# Proteome of human PC3 prostate cancer cells (1 to 286 of 6874)

PC3 is a human prostate cancer line derived from a bone metastasis. It lacks androgen receptor activity and is often used as a model of androgen-independent disease. Whole-cell lysates of cells grown in minimum essential medium with fetal bovine serum were analysed by data-independent label-free mass spectrometry.

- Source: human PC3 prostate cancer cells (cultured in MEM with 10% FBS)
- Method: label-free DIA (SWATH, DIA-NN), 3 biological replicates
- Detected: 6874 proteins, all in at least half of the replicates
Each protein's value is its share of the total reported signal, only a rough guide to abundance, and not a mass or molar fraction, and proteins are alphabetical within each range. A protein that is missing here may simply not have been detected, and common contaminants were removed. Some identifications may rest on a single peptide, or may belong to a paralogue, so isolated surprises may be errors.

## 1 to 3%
- Actin, cytoplasmic 1 (ACTB/ACTG1)
- Alpha-enolase (ENO1)
- Glyceraldehyde-3-phosphate dehydrogenase (GAPDH)
- L-lactate dehydrogenase A chain (LDHA)

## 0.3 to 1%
- Neuroblast differentiation-associated protein AHNAK (AHNAK)
- Fructose-bisphosphate aldolase A (ALDOA)
- Annexin A2 (ANXA2)
- Annexin A5 (ANXA5)
- Cofilin-1 (CFL1)
- Putative elongation factor 1-alpha-like 3 (EEF1A1P5)
- Histone H2A type 2-B (H2AC21)
- Histone H2B type 1-K (H2BC12/H2BC12L/H2BC5/…)
- Histone H3.3 (H3-3A)
- Histone H4 (H4C1)
- Heat shock protein HSP 90-alpha (HSP90AA1)
- Heat shock protein HSP 90-beta (HSP90AB1)
- Endoplasmin (HSP90B1)
- Endoplasmic reticulum chaperone BiP (HSPA5)
- Heat shock cognate 71 kDa protein (HSPA8)
- Keratin, type I cytoskeletal 19 (KRT19)
- Keratin, type II cytoskeletal 8 (KRT8)
- Macrophage migration inhibitory factor (MIF)
- Nucleoside diphosphate kinase A (NME1)
- Nucleoside diphosphate kinase B (NME2)
- Profilin-1 (PFN1)
- Phosphoglycerate kinase 1 (PGK1)
- Pyruvate kinase PKM (PKM)
- Plectin (PLEC)
- Peptidyl-prolyl cis-trans isomerase A (PPIA)
- Peroxiredoxin-1 (PRDX1)
- Peroxiredoxin-6 (PRDX6)
- Glycogen phosphorylase, brain form (PYGB)
- GTP-binding nuclear protein Ran (RAN)
- Ubiquitin-ribosomal protein eS31 fusion protein (RPS27A)
- Protein S100-A6 (S100A6)
- Triosephosphate isomerase (TPI1)
- Tubulin alpha-1C chain (TUBA1C)
- Tubulin alpha-4A chain (TUBA4A)
- Tubulin beta-4B chain (TUBB4B)
- Vimentin (VIM)
- 14-3-3 protein epsilon (YWHAE)
- 14-3-3 protein zeta/delta (YWHAZ)

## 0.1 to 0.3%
- Alpha-actinin-1 (ACTN1)
- Alpha-actinin-4 (ACTN4)
- Anterior gradient protein 2 homolog (AGR2)
- Adenosylhomocysteinase (AHCY)
- Retinaldehyde dehydrogenase 3 (ALDH1A3)
- Annexin A7 (ANXA7)
- ADP-ribosylation factor 1 (ARF1)
- ADP-ribosylation factor 4 (ARF4)
- ATP synthase F(1) complex subunit alpha, mitochondrial (ATP5F1A)
- ATP synthase F(1) complex subunit beta, mitochondrial (ATP5F1B)
- Calreticulin (CALR)
- Calnexin (CANX)
- Carbonyl reductase [NADPH] 1 (CBR1)
- Carbonyl reductase [NADPH] 3 (CBR3)
- T-complex protein 1 subunit theta (CCT8)
- Chloride intracellular channel protein 1 (CLIC1)
- Clathrin heavy chain 1 (CLTC)
- Cystatin-B (CSTB)
- Cytochrome c (CYCS)
- Probable ATP-dependent RNA helicase DDX5 (DDX5)
- Elongation factor 1-delta (EEF1D)
- Elongation factor 1-gamma (EEF1G)
- Elongation factor 2 (EEF2)
- Eukaryotic initiation factor 4A-I (EIF4A1)
- Eukaryotic translation initiation factor 5A-1 (EIF5A)
- Ezrin (EZR)
- Fatty acid-binding protein 5 (FABP5)
- Filamin-B (FLNB)
- Fascin (FSCN1)
- Neutral alpha-glucosidase AB (GANAB)
- Glucose-6-phosphate isomerase (GPI)
- Histone H1.2 (H1-2)
- Histone H2A type 1 (H2AC11/H2AC7/H2AC20/…)
- Hyaluronan synthase 3 (HAS3)
- Hexokinase-1 (HK1)
- Heterogeneous nuclear ribonucleoprotein K (HNRNPK)
- Heterogeneous nuclear ribonucleoprotein U (HNRNPU)
- 60 kDa heat shock protein, mitochondrial (HSPD1)
- 10 kDa heat shock protein, mitochondrial (HSPE1)
- Ubiquitin-like protein ISG15 (ISG15)
- L-lactate dehydrogenase B chain (LDHB)
- Galectin-1 (LGALS1)
- Prelamin-A/C (LMNA)
- Lon protease homolog, mitochondrial (LONP1)
- Leucine-rich repeat-containing protein 59 (LRRC59)
- Malate dehydrogenase, cytoplasmic (MDH1)
- Malate dehydrogenase, mitochondrial (MDH2)
- Prostate-associated microseminoprotein (MSMP)
- Moesin (MSN)
- Myosin-9 (MYH9)
- Nucleolin (NCL)
- Non-POU domain-containing octamer-binding protein (NONO)
- Nucleophosmin (NPM1)
- Protein disulfide-isomerase (P4HB)
- Parkinson disease protein 7 (PARK7)
- Protein disulfide-isomerase A3 (PDIA3)
- Phosphatidylethanolamine-binding protein 1 (PEBP1)
- Phosphoglycerate mutase 1 (PGAM1)
- 6-phosphogluconate dehydrogenase, decarboxylating (PGD)
- Plastin-3 (PLS3)
- Peptidyl-prolyl cis-trans isomerase B (PPIB)
- Peroxiredoxin-2 (PRDX2)
- Peroxiredoxin-5, mitochondrial (PRDX5)
- Proteasome activator complex subunit 1 (PSME1)
- Prothymosin alpha (PTMA)
- Glycogen phosphorylase, liver form (PYGL)
- Ras-related protein Rab-4A (RAB4A)
- Transforming protein RhoA (RHOA)
- Large ribosomal subunit protein uL11 (RPL12)
- Large ribosomal subunit protein eL13 (RPL13)
- Large ribosomal subunit protein uL13 (RPL13A)
- Large ribosomal subunit protein eL22 (RPL22)
- Large ribosomal subunit protein uL15 (RPL27A)
- Large ribosomal subunit protein eL34 (RPL34)
- Large ribosomal subunit protein uL4 (RPL4)
- Large ribosomal subunit protein uL30 (RPL7)
- Large ribosomal subunit protein uL6 (RPL9)
- Large ribosomal subunit protein uL10 (RPLP0)
- Small ribosomal subunit protein uS17 (RPS11)
- Small ribosomal subunit protein uS15 (RPS13)
- Small ribosomal subunit protein uS8 (RPS15A)
- Small ribosomal subunit protein uS9 (RPS16)
- Small ribosomal subunit protein eS19 (RPS19)
- Small ribosomal subunit protein eS25 (RPS25)
- Small ribosomal subunit protein eS26 (RPS26)
- Small ribosomal subunit protein uS3 (RPS3)
- Small ribosomal subunit protein eS1 (RPS3A)
- Small ribosomal subunit protein eS4, X isoform (RPS4X)
- Small ribosomal subunit protein eS6 (RPS6)
- Small ribosomal subunit protein eS8 (RPS8)
- Small ribosomal subunit protein uS4 (RPS9)
- Small ribosomal subunit protein uS2 (RPSA)
- Small COPII coat GTPase SAR1A (SAR1A)
- SH3 domain-binding glutamic acid-rich-like protein 3 (SH3BGRL3)
- Solute carrier family 25 member 3 (SLC25A3)
- ADP/ATP translocase 2 (SLC25A5)
- Stress-induced-phosphoprotein 1 (STIP1)
- Transgelin-2 (TAGLN2)
- Transaldolase (TALDO1)
- Tubulin beta chain (TUBB)
- Ubiquitin-like modifier-activating enzyme 1 (UBA1)
- Vinculin (VCL)
- Non-selective voltage-gated ion channel VDAC2 (VDAC2)
- 14-3-3 protein gamma (YWHAG)
- Zyxin (ZYX)

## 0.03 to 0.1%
- ATP-citrate synthase (ACLY)
- Adenosine kinase (ADK)
- Fructose-bisphosphate aldolase C (ALDOC)
- Annexin A11 (ANXA11)
- Adenine phosphoribosyltransferase (APRT)
- Rho GDP-dissociation inhibitor 1 (ARHGDIA)
- Actin-related protein 2/3 complex subunit 4 (ARPC4)
- ATP synthase peripheral stalk subunit OSCP, mitochondrial (ATP5PO)
- Basigin (BSG)
- Calmodulin-1 (CALM1/CALM2/CALM3)
- Calumenin (CALU)
- Adenylyl cyclase-associated protein 1 (CAP1)
- Calpain-2 catalytic subunit (CAPN2)
- Calpain small subunit 1 (CAPNS1)
- F-actin-capping protein subunit alpha-1 (CAPZA1)
- T-complex protein 1 subunit gamma (CCT3)
- T-complex protein 1 subunit eta (CCT7)
- Vacuolar fusion protein CCZ1 homolog B (CCZ1B/CCZ1)
- CD63 antigen (CD63)
- Cyclin-dependent kinase 1 (CDK1)
- Cytoskeleton-associated protein 4 (CKAP4)
- Coactosin-like protein (COTL1)
- Citrate synthase, mitochondrial (CS)
- Exportin-2 (CSE1L)
- Dolichyl-diphosphooligosaccharide--protein glycosyltransferase 48 kDa subunit (DDOST)
- 2,4-dienoyl-CoA reductase [(3E)-enoyl-CoA-producing], mitochondrial (DECR1)
- Elongation factor 1-beta (EEF1B2)
- Eukaryotic translation initiation factor 2 subunit 1 (EIF2S1)
- Eukaryotic translation initiation factor 2 subunit 3 (EIF2S3)
- Ubiquitin-like FUBI-ribosomal protein eS30 fusion protein (FAU)
- Fumarate hydratase, mitochondrial (FH)
- Peptidyl-prolyl cis-trans isomerase FKBP1A (FKBP1A)
- Filamin-A (FLNA)
- Glucose-6-phosphate 1-dehydrogenase (G6PD)
- Rab GDP dissociation inhibitor beta (GDI2)
- Gem-associated protein 4 (GEMIN4)
- Guanine nucleotide-binding protein G(s) subunit alpha isoforms XLas (GNAS)
- Glutathione S-transferase P (GSTP1)
- Histone H1.0 (H1-0)
- Adenosine 5'-monophosphoramidase HINT1 (HINT1)
- Heterogeneous nuclear ribonucleoprotein A1 (HNRNPA1)
- Heterogeneous nuclear ribonucleoproteins A2/B1 (HNRNPA2B1)
- Heterogeneous nuclear ribonucleoprotein D0 (HNRNPD)
- Heterogeneous nuclear ribonucleoprotein F (HNRNPF)
- Heterogeneous nuclear ribonucleoprotein M (HNRNPM)
- 3-hydroxyacyl-CoA dehydrogenase type-2 (HSD17B10)
- Heat shock 70 kDa protein 1A (HSPA1A/HSPA1B)
- Stress-70 protein, mitochondrial (HSPA9)
- Isocitrate dehydrogenase [NADP] cytoplasmic (IDH1)
- Integrin beta-1 (ITGB1)
- Importin subunit beta-1 (KPNB1)
- Keratin, type I cytoskeletal 18 (KRT18)
- Galectin-3 (LGALS3)
- Protein MAL2 (MAL2)
- Cytochrome c oxidase subunit 2 (MT-CO2)
- C-1-tetrahydrofolate synthase, cytoplasmic (MTHFD1)
- Myeloid-derived growth factor (MYDGF)
- Myosin light polypeptide 6 (MYL6)
- Puromycin-sensitive aminopeptidase (NPEPPS)
- Polyadenylate-binding protein 1 (PABPC1)
- Platelet-activating factor acetylhydrolase IB subunit alpha2 (PAFAH1B2)
- Bifunctional phosphoribosylaminoimidazole carboxylase/phosphoribosylaminoimidazole succinocarboxamide synthetase (PAICS)
- Pterin-4-alpha-carbinolamine dehydratase (PCBD1)
- Poly(rC)-binding protein 1 (PCBP1)
- Poly(rC)-binding protein 2 (PCBP2)
- Protein disulfide-isomerase A4 (PDIA4)
- Protein disulfide-isomerase A6 (PDIA6)
- PDZ and LIM domain protein 1 (PDLIM1)
- Phosphoglucomutase-1 (PGM1)
- Prohibitin 1 (PHB1)
- Prohibitin-2 (PHB2)
- D-3-phosphoglycerate dehydrogenase (PHGDH)
- Inorganic pyrophosphatase (PPA1)
- cAMP-dependent protein kinase type I-alpha regulatory subunit (PRKAR1A)
- Glucosidase 2 subunit beta (PRKCSH)
- Proteasome subunit alpha type-1 (PSMA1)
- Proteasome subunit alpha type-7 (PSMA7)
- Ras-related protein Rab-11B (RAB11B)
- Ras-related protein Rab-14 (RAB14)
- Ras-related protein Rab-1B (RAB1B)
- Ras-related protein Rab-7a (RAB7A)
- Ras-related C3 botulinum toxin substrate 1 (RAC1)
- Small ribosomal subunit protein RACK1 (RACK1)
- Ras-related protein Rap-1A (RAP1A)
- Large ribosomal subunit protein uL16 (RPL10)
- Large ribosomal subunit protein uL1 (RPL10A)
- Large ribosomal subunit protein uL5 (RPL11)
- Large ribosomal subunit protein eL15 (RPL15)
- Large ribosomal subunit protein eL18 (RPL18)
- Large ribosomal subunit protein eL21 (RPL21)
- Large ribosomal subunit protein uL14 (RPL23)
- Large ribosomal subunit protein eL24 (RPL24)
- Large ribosomal subunit protein uL24 (RPL26)
- Large ribosomal subunit protein eL27 (RPL27)
- Large ribosomal subunit protein eL28 (RPL28)
- Large ribosomal subunit protein uL3 (RPL3)
- Large ribosomal subunit protein eL31 (RPL31)
- Large ribosomal subunit protein eL33 (RPL35A)
- Large ribosomal subunit protein uL18 (RPL5)
- Large ribosomal subunit protein eL6 (RPL6)
- Large ribosomal subunit protein eL8 (RPL7A)
- Large ribosomal subunit protein uL2 (RPL8)
- Small ribosomal subunit protein eS10 (RPS10)
- Small ribosomal subunit protein eS12 (RPS12)
- Small ribosomal subunit protein uS11 (RPS14)
- Small ribosomal subunit protein uS13 (RPS18)
- Small ribosomal subunit protein uS5 (RPS2)
- Small ribosomal subunit protein uS10 (RPS20)
- Small ribosomal subunit protein eS28 (RPS28)
- Small ribosomal subunit protein eS7 (RPS7)
- Protein S100-A13 (S100A13)
- Sterol carrier protein 2 (SCP2)
- Vesicle-trafficking protein SEC22b (SEC22B)
- Protein transport protein Sec24C (SEC24C)
- Protein SET (SET)
- ADP/ATP translocase 3 (SLC25A6)
- Staphylococcal nuclease domain-containing protein 1 (SND1)
- Small nuclear ribonucleoprotein-associated proteins B and B' (SNRPB)
- Superoxide dismutase [Cu-Zn] (SOD1)
- Signal recognition particle 9 kDa protein (SRP9)
- Serine/arginine-rich splicing factor 2 (SRSF2)
- Small ubiquitin-related modifier 2 (SUMO2)
- Heterogeneous nuclear ribonucleoprotein Q (SYNCRIP)
- Transferrin receptor protein 1 (TFRC)
- Transketolase (TKT)
- Tropomyosin alpha-4 chain (TPM4)
- Transcription intermediary factor 1-beta (TRIM28)
- Tubulin beta-3 chain (TUBB3)
- Thioredoxin (TXN)
- Thioredoxin domain-containing protein 17 (TXNDC17)
- Thioredoxin domain-containing protein 5 (TXNDC5)
- Thioredoxin reductase 1, cytoplasmic (TXNRD1)
- Ubiquitin-conjugating enzyme E2 N (UBE2N)
- Transitional endoplasmic reticulum ATPase (VCP)
- Non-selective voltage-gated ion channel VDAC1 (VDAC1)
- WD repeat-containing protein 1 (WDR1)
- X-ray repair cross-complementing protein 5 (XRCC5)
- 14-3-3 protein beta/alpha (YWHAB)
- Zinc finger protein 324A (ZNF324/ZNF324B)

Glycolytic enzymes are especially prominent, led by GAPDH, lactate dehydrogenase A, enolase and phosphoglycerate kinase. Vimentin, plectin and brain glycogen phosphorylase rank high alongside keratins 8 and 19, so epithelial and mesenchymal features are mixed.